## CDGSH iron-sulfur domain-containing protein 3, mitochondrial (Cisd3) in Mus musculus [B1AR13]

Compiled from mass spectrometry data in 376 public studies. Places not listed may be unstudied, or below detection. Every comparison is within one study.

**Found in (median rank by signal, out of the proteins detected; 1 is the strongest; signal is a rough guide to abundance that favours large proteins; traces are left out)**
* intestinal epithelial cells — no. 610 of 7300 (1 study)
* kidney tubules — no. 720 of 6100 (2 studies, 540 to 900)
* hepatoma cells — no. 860 of 8600 (1 study)
* intestinal crypts — no. 620 of 4100 (1 study)
* brown adipose tissue — no. 610 of 3800 (12 studies, middle half 470 to 880)
* right ventricle — no. 760 of 4800 (4 studies, 580 to 1100)
* left ventricle — no. 800 of 4700 (6 studies, 650 to 1300)
* intestine — no. 1100 of 7600 (3 studies, 930 to 2700)
* cecum — no. 820 of 4200 (1 study)
* colon epithelial cells — no. 1000 of 5800 (4 studies, 330 to 3700)
* heart — no. 840 of 3700 (27 studies, middle half 720 to 1100)
* small intestine epithelium — no. 930 of 4200 (2 studies, 930 to 940)
* left atrium — no. 1100 of 5300 (2 studies, 490 to 1600)
* right atrium — no. 1100 of 5500 (2 studies, 640 to 1500)
* MIN6 cells — no. 1400 of 8300 (1 study)
* proximal colon — no. 1100 of 5900 (1 study)
* soleus muscle — no. 1000 of 4800 (5 studies, 860 to 2100)
* muscle-tendon junction — no. 910 of 3400 (1 study)
* hepatocytes — no. 1200 of 5300 (4 studies, 440 to 2000)
* heart left ventricle — no. 1100 of 4600 (4 studies, 640 to 1100)
* skeletal muscle fibers — no. 680 of 1700 (2 studies, 550 to 820)
* colon epithelium (Mus musculus with Citrobacter rodentium) — no. 1400 of 6300 (1 study)
* olfactory bulb — no. 1100 of 3600 (1 study)
* kidney — no. 1200 of 4600 (21 studies, middle half 960 to 1600)
* cardiomyocytes — no. 1200 of 3900 (2 studies, 900 to 1400)
* embryonic cerebral cortex — no. 1400 of 5300 (1 study)
* Y1 cells — no. 1100 of 3400 (1 study)
* extensor digitorum longus muscle — no. 1100 of 3400 (2 studies, 920 to 1300)
* BV-2 cells — no. 1600 of 7100 (2 studies, 1400 to 1900)
* ileum — no. 1500 of 6100 (1 study)
* circle of Willis — no. 1200 of 4000 (1 study)
* distal colon — no. 1500 of 6000 (1 study)
* muscle — no. 1200 of 3500 (2 studies, 930 to 1400)
* spinal cord stem cell cultures — no. 1800 of 7700 (1 study)
* glomerulus — no. 1300 of 4200 (3 studies, 1200 to 2100)
* Hepa 1-6 cells — no. 1600 of 6100 (2 studies, 430 to 2800)
* pancreatic cancer cells — no. 1800 of 7100 (1 study)
* spermatogonia — no. 1700 of 5900 (2 studies, 1400 to 2000)
* jejunum — no. 1800 of 6700 (2 studies, 1700 to 1900)
* colon — no. 1400 of 3600 (8 studies, middle half 1100 to 2500)
* small cell lung cancer cells — no. 1700 of 5700 (1 study)
* subcutaneous adipose tissue — no. 2200 of 8700 (1 study)
* intestinal organoids — no. 1600 of 4600 (3 studies, 1200 to 1800)
* dorsal root ganglion — no. 2200 of 8800 (2 studies, 2100 to 2300)
* gastrocnemius muscle — no. 1500 of 4100 (3 studies, 1100 to 1700)
* kidney medullary cells — no. 1500 of 4200 (1 study)
* quadriceps muscle — no. 1600 of 4200 (2 studies, 1500 to 1600)
* thoracic aorta — no. 2100 of 7900 (1 study)
* liver — no. 1800 of 5200 (66 studies, middle half 1400 to 2300)
* visceral adipose tissue — no. 2400 of 8700 (1 study)
* skeletal muscle — no. 1600 of 3800 (9 studies, middle half 980 to 2300)
* Purkinje cells — no. 1300 of 2600 (1 study)
* pluripotent stem cells — no. 2200 of 7000 (1 study)
* retina — no. 1800 of 4400 (5 studies, 580 to 3400)
* Th17 cells — no. 2100 of 6000 (1 study)
* flexor digitorum brevis muscle — no. 1100 of 1700 (1 study)
* tibialis anterior muscle — no. 1200 of 1900 (1 study)
* lens — no. 1600 of 3200 (1 study)
* gonadal white adipocytes — no. 2500 of 7600 (1 study)
* CT26 cells — no. 1300 of 2100 (1 study)
* fibroblasts — no. 2300 of 6400 (2 studies, 1900 to 2700)
* triceps brachii muscle — no. 1300 of 2000 (1 study)
* epididymal white adipose tissue — no. 2100 of 5500 (4 studies, 970 to 2900)
* diaphragm — no. 2300 of 6100 (1 study)
* Neuro-2a cells — no. 2500 of 7200 (2 studies, 1800 to 3200)
* microglia — no. 2700 of 8300 (2 studies, 1800 to 3600)
* primary neurons — no. 2900 of 9200 (1 study)
* KP-1 cells — no. 1800 of 3600 (1 study)
* small intestine — no. 2500 of 6900 (1 study)
* GT1-7 cells — no. 1800 of 3700 (1 study)
* mIMCD-3 cells — no. 2200 of 5100 (2 studies, 1700 to 2600)
* lung fibroblasts — no. 2600 of 7100 (1 study)
* embryonic fibroblasts — no. 2500 of 6900 (9 studies, middle half 2200 to 4000)
* AML12 cells — no. 2400 of 5800 (2 studies, 2200 to 2600)
* gastric epithelial cells — no. 2100 of 4400 (1 study)
* immortalized bone marrow-derived macrophages — no. 2100 of 4300 (4 studies, 290 to 3100)
* subcutaneous white adipose tissue — no. 2600 of 6900 (2 studies, 1900 to 3300)
* thalamus — no. 3000 of 8800 (1 study)
* brain — no. 2500 of 5900 (20 studies, middle half 2200 to 3400)
* primary hepatocytes — no. 2300 of 4900 (2 studies)
* hypothalamus — no. 2600 of 6200 (4 studies, 1400 to 3500)
* neural retina — no. 2400 of 5300 (1 study)
* adipose tissue — no. 2700 of 6500 (1 study)
* Paneth cells — no. 2300 of 4600 (1 study)
* round spermatids — no. 2700 of 6100 (2 studies, 2000 to 3300)
* striatum — no. 2800 of 6700 (4 studies, 2600 to 3400)
* skin fibroblasts — no. 2500 of 5400 (1 study)
* B cells — no. 2700 of 6000 (1 study)
* cerebral cortex — no. 2800 of 6500 (8 studies, middle half 2500 to 3500)
* T cells — no. 3000 of 7400 (1 study)
* CGR8 cells — no. 2800 of 6000 (1 study)
* pancreatic islets — no. 2700 of 5700 (4 studies, 970 to 3100)
* prefrontal cortex — no. 2600 of 5100 (3 studies, 2200 to 3200)
* ventral tegmental area — no. 2100 of 3200 (1 study)
* aorta — no. 2500 of 4600 (2 studies, 2000 to 2900)
* KPK cells — no. 2200 of 3700 (1 study)
* LLC cells — no. 2800 of 5500 (1 study)
* hippocampus — no. 2600 of 4900 (13 studies, middle half 2300 to 3300)
* marginal zone B cells — no. 2700 of 4900 (1 study)
* splenic marginal zone B cells — no. 2700 of 4900 (1 study)
* ovary — no. 3000 of 5900 (1 study)
* forebrain — no. 3400 of 7600 (1 study)
* Ba/F3 cells — no. 3000 of 5700 (1 study)
* Paneth cells (Mus musculus with Salmonella enterica) — no. 2700 of 4600 (1 study)
* CD8+ T cells — no. 3400 of 7100 (4 studies, 3100 to 4500)
* kidney glomerulus — no. 3700 of 8800 (1 study)
* tendon — no. 2400 of 3600 (1 study)
* submandibular gland — no. 2500 of 3900 (1 study)
* spleen B cells — no. 3100 of 5900 (2 studies, 2500 to 3800)
* peritoneal exudate cells — no. 2800 of 4700 (1 study)
* spermatocytes — no. 3400 of 7000 (1 study)
* brain endothelial cells — no. 2900 of 4900 (4 studies, 2000 to 3300)
* NIH-3T3 cells — no. 3400 of 6800 (1 study)
* lung — no. 3400 of 6800 (8 studies, middle half 2800 to 4400)
* IMG microglial cells — no. 3700 of 7700 (2 studies, 3300 to 4000)
* corpus callosum — no. 2800 of 4500 (1 study)
* stomach — no. 3800 of 8000 (2 studies, 3100 to 4500)
* mast cells — no. 3500 of 6600 (1 study)
* natural killer cells — no. 3000 of 4600 (1 study)
* RAW264.7 cells — no. 3100 of 4900 (1 study)
* CD4+ T cells — no. 3700 of 7100 (6 studies, 2100 to 4900)
* sciatic nerve — no. 3700 of 6700 (4 studies, 2700 to 4800)
* lymph node T cells — no. 3700 of 7000 (1 study)
* LM3 cells — no. 3400 of 5800 (1 study)
* embryonic stem cells — no. 3300 of 5400 (10 studies, middle half 2900 to 3400)
* colon (Mus musculus with Citrobacter rodentium) — no. 3100 of 4700 (1 study)
* γδT17 cells — no. 3600 of 6100 (1 study)
* MutuDC cells — no. 3700 of 6400 (1 study)
* J774A.1 cells — no. 3600 of 5900 (1 study)
* pericytes — no. 3300 of 5000 (1 study)
* B16 cells — no. 3500 of 5600 (1 study)
* pancreatic cancer organoids — no. 3400 of 5100 (1 study)
* NSC-34 cells — no. 4000 of 6300 (1 study)
* cultured microglia — no. 4200 of 7000 (1 study)
* tenocytes — no. 4000 of 6200 (1 study)
* pancreas — no. 4500 of 7900 (1 study)
* hippocampal neurons — no. 4600 of 8000 (1 study)
* testis — no. 5100 of 9600 (2 studies)
* glomeruli — no. 5200 of 9700 (1 study)
* astrocytes — no. 4200 of 6200 (1 study)
* cytotoxic T cells — no. 4400 of 6800 (3 studies, 3800 to 4500)
* neural progenitor cells — no. 4300 of 6300 (1 study)
* cerebellum — no. 4500 of 6900 (1 study)
* Th2 cells — no. 4700 of 7100 (1 study)
* bone marrow-derived macrophages — no. 5000 of 7800 (1 study)
* B16-F10 cells — no. 5200 of 7400 (1 study)

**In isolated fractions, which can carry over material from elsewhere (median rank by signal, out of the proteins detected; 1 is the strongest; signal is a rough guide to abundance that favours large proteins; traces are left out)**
* kidney, nuclear extract — no. 400 of 7200 (1 study)
* liver, nuclear extract — no. 510 of 6500 (1 study)
* brown adipose tissue, mitochondria — no. 210 of 1000 (5 studies, 150 to 350)
* heart, membranes — no. 370 of 2700 (1 study)
* heart, mitochondria — no. 270 of 1300 (3 studies, 200 to 360)
* kidney, mitochondria — no. 370 of 1600 (1 study)
* skeletal muscle, mitochondria — no. 300 of 1000 (1 study)
* liver, mitochondria — no. 480 of 2000 (3 studies, 280 to 630)
* heart, decellularized extracellular matrix — no. 610 of 2600 (1 study)
* GT1-7 cells, light organelle pellet — no. 740 of 3500 (1 study)
* mesothelial cells, membranes — no. 970 of 6000 (1 study)
* GT1-7 cells, mitochondria — no. 750 of 3400 (1 study)
* primary hepatocytes, insoluble fraction — no. 600 of 2200 (1 study)
* brown adipocytes, mitochondria — no. 760 of 3200 (1 study)
* heart left ventricle, soluble fraction — no. 1200 of 5500 (1 study)
* liver, cytoplasm — no. 1600 of 6600 (1 study)
* striatum, synaptosomes — no. 2100 of 7800 (1 study)

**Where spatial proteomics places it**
* mitochondrion — E14TG2a cells

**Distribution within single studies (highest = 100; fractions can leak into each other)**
* left ventricle 100, right ventricle 99, right atrium 20, left atrium 20
* kidney 100, liver 69, brain 36
* dorsal spinal cord 100, dorsal root ganglion 59, sciatic nerve 19, paw skin 10
* fractions of neural stem cells: nucleus 100, whole 33, cytosol 13

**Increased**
* primary B cells from mouse lymph nodes; MYCi361 vs untreated, both activated: 1.9-fold (n=3)
* brain of C57BL/6J mice; 4 weeks vs 1 week of age: 2.9-fold (n=9)
* brown adipose tissue of mice; 12 weeks high-fat diet vs chow diet, in wild type: 1.5-fold (n=4)
* mouse CD8 T cells activated and expanded in culture for 8 days; Dot1l knockout vs wild type: 2-fold (n=4)
* activated CD8+ T cells isolated from spleen and lymph nodes of mice; D-alpha-hydroxybutyrate vs control: 4.5-fold (n=3)
* mouse embryonic fibroblasts and early iPSC colonies during reprogramming with Yamanaka factors; day 3 vs day 0 of reprogramming, wild-type: 4.1-fold (n=3)
* mouse embryonic fibroblasts and early iPSC colonies during reprogramming with Yamanaka factors; day 3 vs day 0 of reprogramming, CYLD-deficient: 4.8-fold (n=3)
* gastrocnemius muscle of adult male mice; COX10 knockout vs wild type: 1.7-fold (n=3)
* inguinal white adipose tissue of adult male C57BL/6J mice; high-fat diet-induced obesity vs chow-fed control: 2.4-fold (n=5)
* cultured mouse keratinocytes co-cultured with dermal fibroblasts; Foxn1 overexpression vs GFP control, both in hypoxia: 2.5-fold
* kidney of C57BL/6J mice; 4 weeks vs 1 week of age: 4.2-fold (n=10)
* mitochondria isolated from liver of adult C3H/HeJ mice; DEN-induced tumor vs saline-treated liver: 1.5-fold (n=8)
* liver of C57BL/6J mice; 4 weeks vs 1 week of age: 2-fold (n=10)
* liver of mice; liver-specific Lonp1 knockout vs wild type: 2.5-fold (n=3)
* mouse embryonic fibroblast (MEF) cells; osmotic stress (sucrose 450 mosm/L, 24 h) vs control medium, both Bpgm knockdown: 2-fold (n=5)
* retina of mice; Ddx41 KI/KI knock-in vs wild type: 2.3-fold (n=3)
* sorted male germ cells from mouse testis; round spermatids vs late diplotene spermatocytes: 1.5-fold (n=3)
* subcutaneous white adipose tissue of male C57BL/6J mice; cold (5 °C) vs thermoneutral (30 °C), 3 weeks: 3.6-fold (n=5)

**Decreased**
* splenic follicular B cells from mice, sorted and activated in culture with anti-IgM and IL-4 for 24 h; Myc knockout vs control: 2.1-fold (n=3)
* primary B cells from mouse lymph nodes; activated vs naive: 5.5-fold (n=3)
* CD19+ B cells sorted from lymph nodes of adult C57BL/6 mice; LPS and IL-4 (24 h) vs naive: 2.1-fold (n=3)
* B cells purified from lymph nodes of adult C57BL/6 mice; anti-IgM (40 h) vs naive: 3.1-fold (n=3)
* B cells purified from lymph nodes of adult C57BL/6 mice; anti-IgM + anti-CD40 (40 h) vs naive: 4.8-fold (n=3)
* B cells purified from lymph nodes of adult C57BL/6 mice; anti-IgM + anti-CD40 + IL-4 (40 h) vs naive: 2.3-fold (n=3)
* B cells purified from lymph nodes of adult C57BL/6 mice; anti-IgM + IL-4 (40 h) vs naive: 1.8-fold (n=3)
* cultured Kras-driven mouse cancer cells (PMXS vector control line); 24 h starvation vs untreated: 1.3-fold (n=3)
* isolated colonic epithelial cells of mice; Citrobacter rodentium infection (14 days) vs uninfected, in epithelial Dhps-deleted mice: 2.6-fold (n=3)
* EpCAM+ colonic epithelial cells sorted from distal colon of C57BL/6 mice; wild-type C. rodentium-attached cells (6 dpi) vs uninfected: 2.3-fold (n=3)
* EpCAM+ colonic epithelial cells sorted from distal colon of C57BL/6 mice; CRM12 C. rodentium-attached cells (6 dpi) vs uninfected: 1.9-fold (n=3)
* in vitro activated cytotoxic T lymphocytes from mouse, maintained in IL-2; Usp30 knockout vs wild type, IL-2 maintained: 13-fold (n=4)
* in vitro activated cytotoxic T lymphocytes from mouse, maintained in IL-2; Usp30 knockout vs wild type, both restimulated with anti-CD3 for 4.5 h: 12-fold (n=4)
* in vitro activated cytotoxic T lymphocytes from mouse, maintained in IL-2; Usp30 knockout vs wild type, both restimulated with anti-CD3 for 4.5 h plus cycloheximide: 12-fold (n=4)
* mouse embryonic stem cells (E14TG2a) differentiated towards epiblast-like cells; 48 h of epiblast-like cell induction vs untreated: 2.2-fold (n=4)
* mouse embryonic stem cells (E14TG2a) differentiated towards epiblast-like cells; 72 h of epiblast-like cell induction vs untreated: 3.6-fold (n=4)
* mouse E14Tg2a embryonic stem cells; 2iL to serum/LIF for 1 day vs 2iL: 1.7-fold (n=3)
* mouse E14Tg2a embryonic stem cells; 2iL to serum/LIF for 7 days vs 2iL: 1.6-fold (n=3)
* mouse E14Tg2a embryonic stem cells; PD0325901 only (CHIR99021 withdrawn) for 3 days vs 2iL: 2-fold (n=3)
* mouse embryonic stem cell-derived gastruloids; 48 h vs 0 h: 1.6-fold (n=3)
* mouse embryonic stem cell-derived gastruloids; 72 h vs 0 h: 1.7-fold (n=3)
* mouse embryonic stem cell-derived gastruloids; 96 h vs 0 h: 2.1-fold (n=3)
* mouse embryonic stem cell-derived gastruloids; 120 h vs 0 h: quantified only in 0 h (n=3)
* ultrapure mitochondria isolated from hearts of 17-week-old mice; Ssbp1 knockout vs control: 1.4-fold (n=5)
* heart tissue of mice; heterozygous Chchd10 mutant knock-in vs wild type: 1.9-fold (n=4)
* NP-40 soluble fraction of left ventricles of 14-17 week old mice; Rbm20 P635L knock-in vs wild type: 1.4-fold (n=6)
* NP-40 soluble fraction of left ventricles of 14-17 week old mice; Rbm20 R636Q knock-in vs wild type: 1.3-fold (n=6)
* intestinal epithelial cells isolated from the colon of mice; wild-type Citrobacter rodentium infection vs uninfected: 1.9-fold (n=2)
* kidney of adult mice; unilateral ureteral obstruction vs sham operation: 8.7-fold (n=5)
* lung tissue of mice; bleomycin-induced fibrosis at day 28 vs healthy day 0: 1.5-fold (n=4)
* quiescent primary lung fibroblasts from mice, grown to confluence in culture; 32 °C vs 37 °C, both in 350 mOsm/l medium: 1.4-fold (n=2)
* proximal colon of mice; treated vs untreated: 1.6-fold (n=8)
* mouse RAW264.7 macrophage cell line; IFN-γ and LPS (24 h) vs untreated: 2.6-fold (n=3, technical repeats)
* phagosomes isolated from RAW264.7 mouse macrophages; IFN-γ activation vs resting: 2.7-fold (n=3)
* right ventricle of mice; Pkp2 conditional knockout vs control: 1.6-fold (n=5)
* right ventricle of adult mice; high-fat diet, L-NAME and chronic hypoxia vs standard chow diet: 1.5-fold (n=4)
* triceps muscle of mice; exercise training vs sedentary: 1.6-fold (n=5)

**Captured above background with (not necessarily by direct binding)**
* APEX2 proximity-labelling streptavidin pull-downs from mouse C2C12 myoblasts; Twinkle-APEX2 vs empty vector: quantified only in Twinkle-APEX2 (n=3)
* APEX2 proximity-labelling streptavidin pull-downs from mouse C2C12 myoblasts; Twinkle-K320E-APEX2 vs empty vector: quantified only in K320E-APEX2 (n=3)
* affinity pull-downs from cultured mouse cells; TUBA4A pull-down vs GFP alone: quantified only in TUBA4A bait (n=8)
* anti-GFP pull-downs from nuclear extracts of mouse E14 embryonic stem cells; Mta2-GFP pull-down vs untagged control pull-down, both after Mbd3 deletion: 2.2-fold (n=3, technical repeats)
* anti-FLAG pull-downs from hearts of adult mice; FLAG-MTFP1 pull-down vs wild type control pull-down: 3.3-fold (n=4)
* streptavidin enrichments from pieces of mouse liver incubated with clickable probes; probe 3ha-labelled enrichment vs no-probe control: 2.2-fold (n=6)
* GST pull-downs from nuclear extracts of livers of adult male C57BL/6N mice; GST-Zfp697 pull-down vs GST alone: quantified only in GST-Zfp697 (n=3)

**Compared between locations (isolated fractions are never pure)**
* Mus musculus; isolated brain endothelial cells vs full brain tissue: 1.7-fold lower (n=4)
* Mus musculus; distal vs proximal colon epithelium: 1.9-fold lower (n=4)
* Mus musculus; dorsal spinal cord vs dorsal root ganglia: 1.7-fold higher (n=6)
* FACS-sorted cells from mouse embryonic stem cell-derived gastruloids; BFP-positive vs reporter-negative cells: quantified only in BFP-positive (n=3)
* Mus musculus mitochondria; heart vs skeletal muscle mitochondria, fed: 1.5-fold lower (n=5)
* Mus musculus; kidney vs brain: 2.7-fold higher (n=2)
* heart tissue of mice; left atrium vs left ventricle: 5-fold lower (n=3)
* Mus musculus mitochondria; liver vs heart: 2.3-fold lower (n=5)
* Mus musculus; liver vs brain: 1.9-fold higher (n=2)
* Mus musculus nuclear extract; lung vs liver, ZT7: 6.8-fold lower (n=3)
* Mus musculus nuclear extract; lung vs liver, ZT10: 8-fold lower (n=3)
* mouse neural stem cells; nucleus vs whole cell input: 3.1-fold higher (n=4)
* mouse neural stem cells; nucleus vs cytosol: 7.7-fold higher (n=4)
* heart tissue of mice; right atrium vs right ventricle: 4.4-fold lower (n=3)
* Mus musculus; epithelial cell-enriched fraction vs whole jejunum tissue: 2-fold higher (n=9)